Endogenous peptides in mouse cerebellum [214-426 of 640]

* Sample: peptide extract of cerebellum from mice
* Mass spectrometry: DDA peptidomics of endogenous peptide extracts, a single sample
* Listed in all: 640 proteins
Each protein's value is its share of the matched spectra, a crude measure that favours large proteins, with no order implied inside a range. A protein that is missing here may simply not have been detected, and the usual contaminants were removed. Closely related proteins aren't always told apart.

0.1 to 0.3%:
* Acot11 – Acyl-coenzyme A thioesterase 11
* Akt1s1 – Proline-rich AKT1 substrate 1
* Ampd2 – AMP deaminase 2
* Ankfy1 – Rabankyrin-5
* Chd4 – Chromodomain-helicase-DNA-binding protein 4
* Glud1 – Glutamate dehydrogenase 1, mitochondrial
* H2ac15 – Histone H2A type 1-K
* Hk1 – Hexokinase-1
* Itm2b – Integral membrane protein 2B
* Nrbp2 – Nuclear receptor-binding protein 2
* Oat – Ornithine aminotransferase, mitochondrial
* Oxct1 – Succinyl-CoA:3-ketoacid coenzyme A transferase 1, mitochondrial
* Polr2l – DNA-directed RNA polymerases I, II, and III subunit RPABC5
* Rps2 – Small ribosomal subunit protein uS5
* Rps28 – Small ribosomal subunit protein eS28
* Slc1a2 – Excitatory amino acid transporter 2
* Tcof1 – Treacle protein
* Tmem126a – Transmembrane protein 126A
* Vdac3 – Non-selective voltage-gated ion channel VDAC3

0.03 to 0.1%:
* A2m – Alpha-2-macroglobulin-P
* Abat – 4-aminobutyrate aminotransferase, mitochondrial
* Acat1 – Acetyl-CoA acetyltransferase, mitochondrial
* Afg1l – AFG1-like ATPase
* Ahcy – Adenosylhomocysteinase
* Ahcyl2 – Putative adenosylhomocysteinase 3
* Ahsa1 – Activator of 90 kDa heat shock protein ATPase homolog 1
* Ak3 – GTP:AMP phosphotransferase AK3, mitochondrial
* Akr1b1 – Aldo-keto reductase family 1 member B1
* Akr1b10 – aldose reductase
* Alb – Albumin
* Aldh5a1 – Succinate-semialdehyde dehydrogenase, mitochondrial
* Aldoc – Fructose-bisphosphate aldolase C
* Alyref – THO complex subunit 4
* Ampd3 – AMP deaminase 3
* Amph – Amphiphysin
* Anapc7 – Anaphase-promoting complex subunit 7
* Anxa5 – Annexin A5
* Ap2b1 – AP-2 complex subunit beta
* Ap3d1 – AP-3 complex subunit delta-1
* Aplp2 – Amyloid beta precursor like protein 2
* Apoa2 – Apolipoprotein A-II
* Arfgap2 – ADP-ribosylation factor GTPase-activating protein 2
* Arl3 – ADP-ribosylation factor-like protein 3
* Atp5me – ATP synthase F(0) complex subunit e, mitochondrial
* Atp6v1d – V-type proton ATPase subunit D
* Aurkaip1 – Small ribosomal subunit protein mS38
* Avp – Vasopressin-neurophysin 2-copeptin
* Banf1 – Barrier-to-autointegration factor
* Basp1 – Brain acid soluble protein 1
* Bpnt1 – 3'(2'),5'-bisphosphate nucleotidase 1
* Bsn – Protein bassoon
* Ca2 – Carbonic anhydrase 2
* Calr – Calreticulin
* Ccar2 – Cell cycle and apoptosis regulator protein 2
* Cds2 – Phosphatidate cytidylyltransferase 2
* Ckmt1 – Creatine kinase U-type, mitochondrial
* Cox5a – Cytochrome c oxidase subunit 5A, mitochondrial
* Cox6b1 – Cytochrome c oxidase subunit 6B1
* Cox8a – Cytochrome c oxidase subunit 8A, mitochondrial
* Crip1 – Cysteine-rich protein 1
* Crip2 – Cysteine-rich protein 2
* Cxxc1 – CXXC-type zinc finger protein 1
* Cyrib – CYFIP-related Rac1 interactor B
* D8Ertd738e – Leydig cell tumor 10 kDa protein homolog
* Dbn1 – Drebrin
* Ddost – Dolichyl-diphosphooligosaccharide--protein glycosyltransferase 48 kDa subunit
* Ddx6 – Probable ATP-dependent RNA helicase DDX6
* Dnmt3a – DNA (cytosine-5)-methyltransferase 3A
* Eci2 – Enoyl-CoA delta isomerase 2
* Eef1g – Elongation factor 1-gamma
* Eef2 – Elongation factor 2
* Eif4h – Eukaryotic translation initiation factor 4H
* Eno1 – Alpha-enolase
* Fam114a2 – Protein FAM114A2
* Fem1c – Protein fem-1 homolog C
* Fkbp3 – Peptidyl-prolyl cis-trans isomerase FKBP3
* Fn3krp – Ketosamine-3-kinase
* Gaa – Lysosomal alpha-glucosidase
* Glod4 – Glyoxalase domain-containing protein 4
* Gm6793 – Heterogeneous nuclear ribonucleoprotein A3
* Gna12 – Guanine nucleotide-binding protein subunit alpha-12
* Got1 – Aspartate aminotransferase, cytoplasmic
* Gpr37l1 – G-protein coupled receptor 37-like 1
* Guk1 – Guanylate kinase
* H2ac20 – Histone H2A type 2-C
* H2bc12 – Histone H2B type 1-K
* H3-3a – Histone H3.3
* Hadh – Hydroxyacyl-coenzyme A dehydrogenase, mitochondrial
* Hcrt – Hypocretin neuropeptide precursor
* Hdgfl3 – Hepatoma-derived growth factor-related protein 3
* Hectd3 – E3 ubiquitin-protein ligase HECTD3
* Hepacam – Hepatic and glial cell adhesion molecule
* Higd1a – HIG1 domain family member 1A, mitochondrial
* Hmgb1 – High mobility group protein B1
* Hnrnpa1 – Heterogeneous nuclear ribonucleoprotein A1
* Hnrnpk – Heterogeneous nuclear ribonucleoprotein K
* Hnrnpl – Heterogeneous nuclear ribonucleoprotein L
* Hp1bp3 – Heterochromatin protein 1-binding protein 3
* Hspa8 – Heat shock cognate 71 kDa protein
* Hspa9 – Stress-70 protein, mitochondrial
* Hspd1 – 60 kDa heat shock protein, mitochondrial
* Idh3a – Isocitrate dehydrogenase [NAD] subunit alpha, mitochondrial
* Idh3b – Isocitrate dehydrogenase
* Igfbp5 – Insulin-like growth factor-binding protein 5
* Kcnc1 – Voltage-gated potassium channel KCNC1
* Lancl2 – LanC-like protein 2
* Letmd1 – LETM1 domain-containing protein 1
* Lgi1 – Leucine-rich glioma-inactivated protein 1
* Lmna – Prelamin-A/C
* Lyrm4 – LYR motif-containing protein 4
* Macroh2a1 – Core histone macro-H2A.1
* Man2b1 – Lysosomal alpha-mannosidase
* Man2b2 – Epididymis-specific alpha-mannosidase
* Map1a – Microtubule-associated protein 1A
* Mapre2 – Microtubule-associated protein RP/EB family member 2
* Mecp2 – Methyl-CpG-binding protein 2
* Mfn2 – Mitofusin-2
* Mif – Macrophage migration inhibitory factor
* Mrpl12 – Large ribosomal subunit protein bL12m
* Mrpl19 – Large ribosomal subunit protein bL19m
* Mrpl27 – Large ribosomal subunit protein bL27m
* Mtmr9 – Myotubularin-related protein 9
* Mtnd4 – NADH-ubiquinone oxidoreductase chain 4
* Myo6 – Unconventional myosin-VI
* Naa15 – N-alpha-acetyltransferase 15, NatA auxiliary subunit
* Naa30 – N-alpha-acetyltransferase 30
* Naga – Alpha-N-acetylgalactosaminidase
* Ncam1 – Neural cell adhesion molecule 1
* Nckap1 – Nck-associated protein 1
* Ndufa7 – NADH dehydrogenase [ubiquinone] 1 alpha subcomplex subunit 7
* Ndufb1 – NADH dehydrogenase [ubiquinone] 1 beta subcomplex subunit 1
* Ndufb6 – NADH dehydrogenase [ubiquinone] 1 beta subcomplex subunit 6
* Ndufc1 – NADH dehydrogenase [ubiquinone] 1 subunit C1, mitochondrial
* Ndufs7 – NADH dehydrogenase [ubiquinone] iron-sulfur protein 7, mitochondrial
* Nipsnap2 – Protein NipSnap homolog 2
* Nol3 – Nucleolar protein 3
* Npvf – Pro-FMRFamide-related neuropeptide VF
* Nt5c – 5'(3')-deoxyribonucleotidase, cytosolic type
* Nucb1 – Nucleobindin-1
* Ogdh – 2-oxoglutarate dehydrogenase complex component E1
* Ogdhl – 2-oxoglutarate dehydrogenase-like, mitochondrial
* Otub1 – Ubiquitin thioesterase OTUB1
* Pak3 – Serine/threonine-protein kinase PAK 3
* Pdha1 – Pyruvate dehydrogenase E1 component subunit alpha, somatic form, mitochondrial
* Plrg1 – Pleiotropic regulator 1
* Pnoc – Prepronociceptin
* Polr2b – DNA-directed RNA polymerase II subunit RPB2
* Ppa2 – Inorganic pyrophosphatase 2, mitochondrial
* Ppp1r1b – Protein phosphatase 1 regulatory subunit 1B
* Ppp1r7 – Protein phosphatase 1 regulatory subunit 7
* Prdx1 – Peroxiredoxin-1
* Prdx3 – Thioredoxin-dependent peroxide reductase, mitochondrial
* Prkcg – Protein kinase C gamma type
* Prrt2 – Proline-rich transmembrane protein 2
* Psmc6 – 26S proteasome regulatory subunit 10B
* Psmd6 – 26S proteasome non-ATPase regulatory subunit 6
* Psmd7 – 26S proteasome non-ATPase regulatory subunit 7
* Pten – Phosphatidylinositol 3,4,5-trisphosphate 3-phosphatase and dual-specificity protein phosphatase PTEN
* Ptprn – Receptor-type tyrosine-protein phosphatase-like N
* Ptprn2 – Receptor-type tyrosine-protein phosphatase N2
* Pvalb – Parvalbumin alpha
* Rab10 – Ras-related protein Rab-10
* Rap1gds1 – Rap1 GTPase-GDP dissociation stimulator 1
* Rbm19 – Probable RNA-binding protein 19
* Rgs8 – Regulator of G-protein signaling 8
* Rpl15 – Large ribosomal subunit protein eL15
* Rpl19 – Large ribosomal subunit protein eL19
* Rpl30 – Large ribosomal subunit protein eL30
* Rplp0 – Large ribosomal subunit protein uL10
* Rps18 – Small ribosomal subunit protein uS13
* Rps23 – Small ribosomal subunit protein uS12
* Rps27a – Ubiquitin-ribosomal protein eS31 fusion protein
* Rps29 – Small ribosomal subunit protein uS14
* Rps3a – Small ribosomal subunit protein eS1
* Rps6ka1 – Ribosomal protein S6 kinase alpha-1
* Rraga – Ras-related GTP-binding protein A
* Rtn1 – Reticulon-1
* Rtn3 – Reticulon-3
* Serpina3k – Serine protease inhibitor A3K
* Sgta – Small glutamine-rich tetratricopeptide repeat-containing protein alpha
* Sh3gl2 – Endophilin-A1
* Slc25a11 – Mitochondrial 2-oxoglutarate/malate carrier protein
* Slc25a12 – Electrogenic aspartate/glutamate antiporter SLC25A12, mitochondrial
* Slc25a3 – Solute carrier family 25 member 3
* Slc32a1 – Vesicular inhibitory amino acid transporter
* Slc6a1 – Sodium- and chloride-dependent GABA transporter 1
* Slirp – SRA stem-loop-interacting RNA-binding protein, mitochondrial
* Slx9 – Ribosome biogenesis protein SLX9 homolog
* Snca – Alpha-synuclein
* Snu13 – NHP2-like protein 1
* Srp54 – Signal recognition particle subunit SRP54
* St13 – Hsc70-interacting protein
* Stmn1 – Stathmin
* Suclg2 – Succinate--CoA ligase [GDP-forming] subunit beta, mitochondrial
* Syn2 – Synapsin-2
* Synj1 – Synaptojanin-1
* Tax1bp3 – Tax1-binding protein 3
* Tbl2 – Transducin beta-like protein 2
* Tceal5 – Transcription elongation factor A protein-like 5
* Thumpd3 – tRNA (guanine(6)-N(2))-methyltransferase THUMP3
* Tmpo – Lamina-associated polypeptide 2, isoforms beta/delta/epsilon/gamma
* Tomm20 – Mitochondrial import receptor subunit TOM20 homolog
* Tomm5 – Mitochondrial import receptor subunit TOM5 homolog
* Trh – Pro-thyrotropin-releasing hormone
* Uqcrc2 – Cytochrome b-c1 complex subunit 2, mitochondrial
* Uqcrh – Cytochrome b-c1 complex subunit 6, mitochondrial
* Uqcrq – Cytochrome b-c1 complex subunit 8
* Vat1l – Synaptic vesicle membrane protein VAT-1 homolog-like
* Vcp – Transitional endoplasmic reticulum ATPase
* Vdac2 – Non-selective voltage-gated ion channel VDAC2
* Wars2 – Tryptophan--tRNA ligase, mitochondrial
* Ywhae – 14-3-3 protein epsilon
* Ywhaz – 14-3-3 protein zeta/delta